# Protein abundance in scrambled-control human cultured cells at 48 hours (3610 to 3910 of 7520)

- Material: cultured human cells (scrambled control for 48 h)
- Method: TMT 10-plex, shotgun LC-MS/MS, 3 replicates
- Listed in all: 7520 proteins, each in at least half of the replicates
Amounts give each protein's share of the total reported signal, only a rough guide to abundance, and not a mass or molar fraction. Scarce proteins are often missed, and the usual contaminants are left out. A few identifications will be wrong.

symbol	protein name	abundance (ppm)
TAB1	TGF-beta-activated kinase 1 and MAP3K7-binding protein 1	17
TRIM56	E3 ubiquitin-protein ligase TRIM56	17
ARFRP1	ADP-ribosylation factor-related protein 1	17
RABEP1	Rab GTPase-binding effector protein 1	17
YIF1A	Protein YIF1A	17
TNFRSF10A	Tumor necrosis factor receptor superfamily member 10A	17
MLKL	Mixed lineage kinase domain-like protein	17
RGS10	Regulator of G-protein signaling 10	17
GTF3C4	General transcription factor 3C polypeptide 4	17
TIMM23	Mitochondrial import inner membrane translocase subunit Tim23	16
CD2BP2	CD2 antigen cytoplasmic tail-binding protein 2	16
SLC25A20	Mitochondrial carnitine/acylcarnitine carrier protein	16
ACBD5	Acyl-CoA-binding domain-containing protein 5	16
PAM16	Mitochondrial import inner membrane translocase subunit TIM16	16
PCNT	Pericentrin	16
LCMT1	Leucine carboxyl methyltransferase 1	16
ZWILCH	Protein zwilch homolog	16
SYVN1	E3 ubiquitin-protein ligase synoviolin	16
NUP88	Nuclear pore complex protein Nup88	16
DNAH9	Dynein axonemal heavy chain 9	16
DNAH17	Dynein axonemal heavy chain 17	16
WDR75	WD repeat-containing protein 75	16
PRIM1	DNA primase small subunit	16
CLIC6	Chloride intracellular channel protein 6	16
INTS3	Integrator complex subunit 3	16
DAP	Death-associated protein 1	16
TGFBR1	TGF-beta receptor type-1	16
FAHD1	Oxaloacetate tautomerase FAHD1, mitochondrial	16
GOSR2	Golgi SNAP receptor complex member 2	16
AGAP3	Arf-GAP with GTPase, ANK repeat and PH domain-containing protein 3	16
NDUFS6	NADH dehydrogenase [ubiquinone] iron-sulfur protein 6, mitochondrial	16
WNK3	Serine/threonine-protein kinase WNK3	16
EIPR1	EARP and GARP complex-interacting protein 1	16
PHRF1	PHD and RING finger domain-containing protein 1	16
TRMT2A	tRNA (uracil-5-)-methyltransferase homolog A	16
GIT1	ARF GTPase-activating protein GIT1	16
PRTFDC1	Phosphoribosyltransferase domain-containing protein 1	16
GOLIM4	Golgi integral membrane protein 4	16
LRRFIP2	Leucine-rich repeat flightless-interacting protein 2	16
MTM1	Myotubularin	16
PPOX	Protoporphyrinogen oxidase	16
ADD1	Alpha-adducin	16
CHUK	Inhibitor of nuclear factor kappa-B kinase subunit alpha	16
H6PD	GDH/6PGL endoplasmic bifunctional protein	16
SERPINB2	Plasminogen activator inhibitor 2	16
PLEKHA6	Pleckstrin homology domain-containing family A member 6	16
PFKFB3	6-phosphofructo-2-kinase/fructose-2,6-bisphosphatase 3	16
APOO	MICOS complex subunit MIC26	16
PEX14	Peroxisomal membrane protein PEX14	16
CMC2	COX assembly mitochondrial protein 2 homolog	16
TP53BP2	Apoptosis-stimulating of p53 protein 2	16
PPP2R5C	Serine/threonine-protein phosphatase 2A 56 kDa regulatory subunit gamma isoform	16
ALKBH5	RNA demethylase ALKBH5	16
NRM	Nurim	16
MRI1	Methylthioribose-1-phosphate isomerase	16
PCDHGC4	Protocadherin gamma-C4	16
ERLEC1	Endoplasmic reticulum lectin 1	16
TBL2	Transducin beta-like protein 2	16
SYNJ2	Synaptojanin-2	16
MRPS18A	Large ribosomal subunit protein mL66	16
HERC5	E3 ISG15--protein ligase HERC5	16
PIGK	GPI-anchor transamidase	16
HIBADH	3-hydroxyisobutyrate dehydrogenase, mitochondrial	16
SMYD5	Protein-lysine N-trimethyltransferase SMYD5	16
HIC2	Hypermethylated in cancer 2 protein	16
ISCU	Iron-sulfur cluster assembly enzyme ISCU	16
HOMER3	Homer protein homolog 3	16
AURKB	Aurora kinase B	16
HDAC3	Histone deacetylase 3	16
CDK5RAP3	CDK5 regulatory subunit-associated protein 3	16
FAM136A	Protein FAM136A	16
TMA7	Translation machinery-associated protein 7	16
SLC35E1	Solute carrier family 35 member E1	16
TRAM1	Translocating chain-associated membrane protein 1	16
TMCC3	Transmembrane and coiled-coil domain protein 3	16
ABLIM1	Actin-binding LIM protein 1	16
GXYLT1	Glucoside xylosyltransferase 1	16
NUP54	Nucleoporin p54	16
GMPPA	Mannose-1-phosphate guanylyltransferase regulatory subunit alpha	16
NUDT4	Diphosphoinositol polyphosphate phosphohydrolase 2	16
NUMBL	Numb-like protein	16
NAV1	Neuron navigator 1	16
ATP11C	Phospholipid-transporting ATPase IG	16
RNF123	E3 ubiquitin-protein ligase RNF123	16
NDUFS4	NADH dehydrogenase [ubiquinone] iron-sulfur protein 4, mitochondrial	16
TRMT112	Multifunctional methyltransferase subunit TRM112-like protein	16
OBSL1	Obscurin-like protein 1	16
MYO5C	Unconventional myosin-Vc	16
DUSP23	Dual specificity protein phosphatase 23	16
TTC9C	Tetratricopeptide repeat protein 9C	16
IAH1	Isoamyl acetate-hydrolyzing esterase 1 homolog	16
FADD	FAS-associated death domain protein	16
SDE2	Splicing regulator SDE2	16
TRIM38	E3 ubiquitin-protein ligase TRIM38	16
SRGAP2	SLIT-ROBO Rho GTPase-activating protein 2	16
ZSWIM8	Zinc finger SWIM domain-containing protein 8	16
CRYBG3	Very large A-kinase anchor protein	16
ECI1	Enoyl-CoA delta isomerase 1, mitochondrial	16
RIPK2	Receptor-interacting serine/threonine-protein kinase 2	15
LRSAM1	E3 ubiquitin-protein ligase LRSAM1	15
DR1	Protein Dr1	15
MORF4L1	Mortality factor 4-like protein 1	15
NFX1	Transcriptional repressor NF-X1	15
SLC15A4	Solute carrier family 15 member 4	15
ZDHHC17	Palmitoyltransferase ZDHHC17	15
TFB2M	Dimethyladenosine transferase 2, mitochondrial	15
SRPK2	SRSF protein kinase 2	15
RAI1	Retinoic acid-induced protein 1	15
STX16	Syntaxin-16	15
DCBLD1	Discoidin, CUB and LCCL domain-containing protein 1	15
PRRC2B	Protein PRRC2B	15
STAT6	Signal transducer and activator of transcription 6	15
NFU1	NFU1 iron-sulfur cluster scaffold homolog, mitochondrial	15
HTRA2	Serine protease HTRA2, mitochondrial	15
FDXR	NADPH:adrenodoxin oxidoreductase, mitochondrial	15
RIN1	Ras and Rab interactor 1	15
DNAL1	Dynein axonemal light chain 1	15
EPHA4	Ephrin type-A receptor 4	15
ALAD	Delta-aminolevulinic acid dehydratase	15
SUGP2	SURP and G-patch domain-containing protein 2	15
MORC2	ATPase MORC2	15
PELP1	Proline-, glutamic acid- and leucine-rich protein 1	15
RAB27A	Ras-related protein Rab-27A	15
MAGI1	Membrane-associated guanylate kinase, WW and PDZ domain-containing protein 1	15
SMN1	Survival motor neuron protein	15
MBD3	Methyl-CpG-binding domain protein 3	15
TNS3	Tensin-3	15
KAT7	Histone acetyltransferase KAT7	15
MPI	Mannose-6-phosphate isomerase	15
IRF2BP2	Interferon regulatory factor 2-binding protein 2	15
MYCBP	c-Myc-binding protein	15
LIPA	Lysosomal acid lipase/cholesteryl ester hydrolase	15
KIF22	Kinesin-like protein KIF22	15
C8orf82	UPF0598 protein C8orf82	15
AKT1S1	Proline-rich AKT1 substrate 1	15
UBE2R2	Ubiquitin-conjugating enzyme E2 R2	15
WTAP	Pre-mRNA-splicing regulator WTAP	15
SNTB1	Beta-1-syntrophin	15
MBP	Myelin basic protein	15
RBBP5	Retinoblastoma-binding protein 5	15
ATRN	Attractin	15
NENF	Neudesin	15
MELK	Maternal embryonic leucine zipper kinase	15
DCTN6	Dynactin subunit 6	15
RPTOR	Regulatory-associated protein of mTOR	15
PRXL2B	Prostamide/prostaglandin F synthase	15
PDP1	[Pyruvate dehydrogenase [acetyl-transferring]]-phosphatase 1, mitochondrial	15
ADD3	Gamma-adducin	15
SUZ12	Polycomb protein SUZ12	15
RING1	E3 ubiquitin-protein ligase RING1	15
LIMS2	LIM and senescent cell antigen-like-containing domain protein 2	15
ADAM17	Disintegrin and metalloproteinase domain-containing protein 17	15
TONSL	Tonsoku-like protein	15
SMCR8	Guanine nucleotide exchange protein SMCR8	15
WDFY3	WD repeat and FYVE domain-containing protein 3	15
RPS6KA4	Ribosomal protein S6 kinase alpha-4	15
ITGB5	Integrin beta-5	15
CTTNBP2NL	CTTNBP2 N-terminal-like protein	15
ABCC4	ATP-binding cassette sub-family C member 4	15
GPX4	Phospholipid hydroperoxide glutathione peroxidase GPX4	15
PEX3	Peroxisomal biogenesis factor 3	15
SREK1	Splicing regulatory glutamine/lysine-rich protein 1	15
RBM33	RNA-binding protein 33	15
SLC16A7	Monocarboxylate transporter 2	15
MPHOSPH6	M-phase phosphoprotein 6	15
PTRH2	Peptidyl-tRNA hydrolase 2, mitochondrial	15
CNOT11	CCR4-NOT transcription complex subunit 11	15
DHX38	Pre-mRNA-splicing factor ATP-dependent RNA helicase PRP16	15
ABCB7	Iron-sulfur clusters transporter ABCB7, mitochondrial	15
PTGR2	Prostaglandin reductase 2	15
SYF2	Pre-mRNA-splicing factor SYF2	15
TTK	Dual specificity protein kinase TTK	15
FANCE	Fanconi anemia group E protein	15
LAMTOR5	Ragulator complex protein LAMTOR5	15
C8orf33	UPF0488 protein C8orf33	15
SMARCAD1	SWI/SNF-related matrix-associated actin-dependent regulator of chromatin subfamily A containing DEAD/H box 1	15
MARCKSL1	MARCKS-related protein	15
ATG9A	Autophagy-related protein 9A	15
TERF2	Telomeric repeat-binding factor 2	15
MARCKS	Myristoylated alanine-rich C-kinase substrate	15
CCS	Copper chaperone for superoxide dismutase	15
CRAT	Carnitine O-acetyltransferase	15
MICA	MHC class I polypeptide-related sequence A	15
INPP5A	Inositol polyphosphate-5-phosphatase A	15
ATP13A3	Polyamine-transporting ATPase 13A3	15
VPS36	Vacuolar protein-sorting-associated protein 36	15
LRRC8C	Volume-regulated anion channel subunit LRRC8C	15
BRD2	Bromodomain-containing protein 2	15
PI4KB	Phosphatidylinositol 4-kinase beta	15
COMMD5	COMM domain-containing protein 5	15
SLC25A46	Mitochondrial outer membrane protein SLC25A46	15
ATG7	Ubiquitin-like modifier-activating enzyme ATG7	15
INPP1	Inositol polyphosphate 1-phosphatase	15
SNAP29	Synaptosomal-associated protein 29	15
C17orf75	Protein Njmu-R1	15
ARIH1	E3 ubiquitin-protein ligase ARIH1	15
SPAG5	Sperm-associated antigen 5	15
SIPA1L3	Signal-induced proliferation-associated 1-like protein 3	15
MTPAP	Poly(A) RNA polymerase, mitochondrial	14
BECN1	Beclin-1	14
TMEM263	Transmembrane protein 263	14
DHRS7	Dehydrogenase/reductase SDR family member 7	14
LIG1	DNA ligase 1	14
SRP19	Signal recognition particle 19 kDa protein	14
TGFB1I1	Transforming growth factor beta-1-induced transcript 1 protein	14
WRAP53	Telomerase Cajal body protein 1	14
MMUT	Methylmalonyl-CoA mutase, mitochondrial	14
ZC3HC1	Zinc finger C3HC-type protein 1	14
RELCH	RAB11-binding protein RELCH	14
MRPL49	Large ribosomal subunit protein mL49	14
SCAF4	SR-related and CTD-associated factor 4	14
TBC1D17	TBC1 domain family member 17	14
NUBP2	Cytosolic Fe-S cluster assembly factor NUBP2	14
FCHSD1	F-BAR and double SH3 domains protein 1	14
COX17	Cytochrome c oxidase copper chaperone	14
BUD13	BUD13 homolog	14
PLPBP	Pyridoxal phosphate homeostasis protein	14
YEATS4	YEATS domain-containing protein 4	14
MRPL41	Large ribosomal subunit protein mL41	14
TTYH3	Protein tweety homolog 3	14
EXT2	Exostosin-2	14
CD74	HLA class II histocompatibility antigen gamma chain	14
CCNH	Cyclin-H	14
NCBP3	Nuclear cap-binding protein subunit 3	14
TUBGCP6	Gamma-tubulin complex component 6	14
SMG9	Nonsense-mediated mRNA decay factor SMG9	14
FASTKD2	FAST kinase domain-containing protein 2, mitochondrial	14
SIRT2	NAD-dependent protein deacetylase sirtuin-2	14
CSGALNACT2	Chondroitin sulfate N-acetylgalactosaminyltransferase 2	14
DYNLRB1	Dynein light chain roadblock-type 1	14
GTF2E1	General transcription factor IIE subunit 1	14
CTSL	Procathepsin L	14
GTPBP1	GTP-binding protein 1	14
MAOA	Amine oxidase [flavin-containing] A	14
USP36	Ubiquitin carboxyl-terminal hydrolase 36	14
KIF13A	Kinesin-like protein KIF13A	14
RABGAP1L	Rab GTPase-activating protein 1-like	14
MDP1	Magnesium-dependent phosphatase 1	14
GLCE	D-glucuronyl C5-epimerase	14
USE1	Vesicle transport protein USE1	14
PARVB	Beta-parvin	14
JMY	Junction-mediating and -regulatory protein	14
TMEM41B	Transmembrane protein 41B	14
ENDOD1	Endonuclease domain-containing 1 protein	14
NAA35	N-alpha-acetyltransferase 35, NatC auxiliary subunit	14
PBRM1	Protein polybromo-1	14
CISD1	CDGSH iron-sulfur domain-containing protein 1	14
SHFL	Shiftless antiviral inhibitor of ribosomal frameshifting protein	14
AAGAB	Alpha- and gamma-adaptin-binding protein p34	14
HEG1	Protein HEG homolog 1	14
LAMTOR1	Ragulator complex protein LAMTOR1	14
PUDP	Pseudouridine-5'-phosphatase	14
GMNN	Geminin	14
MT1F	Metallothionein-1F	14
CACTIN	Splicing factor Cactin	14
PLK1	Serine/threonine-protein kinase PLK1	14
DDX47	Probable ATP-dependent RNA helicase DDX47	14
TBC1D10A	TBC1 domain family member 10A	14
WWC1	Protein KIBRA	14
CLDND1	Claudin domain-containing protein 1	14
FIBP	Acidic fibroblast growth factor intracellular-binding protein	14
FLAD1	FAD synthase	14
CHMP7	Charged multivesicular body protein 7	14
CCDC137	Coiled-coil domain-containing protein 137	14
SHTN1	Shootin-1	14
ARIH2	E3 ubiquitin-protein ligase ARIH2	14
PCBD2	Pterin-4-alpha-carbinolamine dehydratase 2	14
DICER1	Endoribonuclease Dicer	14
ITM2C	Integral membrane protein 2C	14
DECR2	Peroxisomal 2,4-dienoyl-CoA reductase [(3E)-enoyl-CoA-producing]	14
NUP43	Nucleoporin Nup43	14
MICAL1	[F-actin]-monooxygenase MICAL1	14
SYNJ1	Synaptojanin-1	14
SLC12A7	Solute carrier family 12 member 7	14
NOL9	Polynucleotide 5'-hydroxyl-kinase NOL9	14
LAMTOR3	Ragulator complex protein LAMTOR3	14
TENM1	Teneurin-1	14
GAK	Cyclin-G-associated kinase	13
FTSJ1	tRNA (cytidine(32)/guanosine(34)-2'-O)-methyltransferase	13
YJU2	Splicing factor YJU2	13
MED4	Mediator of RNA polymerase II transcription subunit 4	13
RABEPK	Rab9 effector protein with kelch motifs	13
TIMM9	Mitochondrial import inner membrane translocase subunit Tim9	13
CTDSPL2	CTD small phosphatase-like protein 2	13
SYAP1	Synapse-associated protein 1	13
SERAC1	Protein SERAC1	13
CFAP20	Cilia- and flagella-associated protein 20	13
CHTF18	Chromosome transmission fidelity protein 18 homolog	13
ANKRD13A	Ankyrin repeat domain-containing protein 13A	13
IVNS1ABP	Influenza virus NS1A-binding protein	13
ATG12	Ubiquitin-like protein ATG12	13
NIPSNAP1	Protein NipSnap homolog 1	13
TSPYL5	Testis-specific Y-encoded-like protein 5	13
MOB4	MOB-like protein phocein	13
NOTCH1	Neurogenic locus notch homolog protein 1	13
SPAG1	Sperm-associated antigen 1	13
CHN1	N-chimaerin	13
MRPS23	Small ribosomal subunit protein mS23	13
POGLUT2	Protein O-glucosyltransferase 2	13
PIGS	GPI-anchor transamidase component PIGS	13
S100A16	Protein S100-A16	13